== SPOUT1 (SPOUT domain containing methyltransferase 1) in Gallus gallus ==

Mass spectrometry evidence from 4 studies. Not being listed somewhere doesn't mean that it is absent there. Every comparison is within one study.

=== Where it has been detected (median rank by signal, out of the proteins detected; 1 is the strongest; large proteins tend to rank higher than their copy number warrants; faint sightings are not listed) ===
- DT40 cells  no. 1400 of 4100 (1 study)
- bursa of Fabricius (Gallus gallus with Reticuloendotheliosis virus)  no. 2000 of 5600 (1 study)
- chondrogenic micromass culture  no. 3300 of 5900 (1 study)

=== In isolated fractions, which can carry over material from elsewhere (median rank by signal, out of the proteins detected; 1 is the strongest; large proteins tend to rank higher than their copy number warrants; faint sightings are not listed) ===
- DT40 cells, chromatin  no. 590 of 4200 (1 study)

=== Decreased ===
- day 6 vs day 1 of chondrogenic culture — chondrogenic micromass cultures from chicken embryonic limb bud chondroprogenitor cells — 1.9x (n=3)

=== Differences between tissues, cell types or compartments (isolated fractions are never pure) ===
- migrasomes (collagen) vs cell body — Gallus gallus embryo cells — 2.7x lower (n=3)
- migrasomes (trypsin) vs cell body — Gallus gallus embryo cells — 2.7x lower (n=2)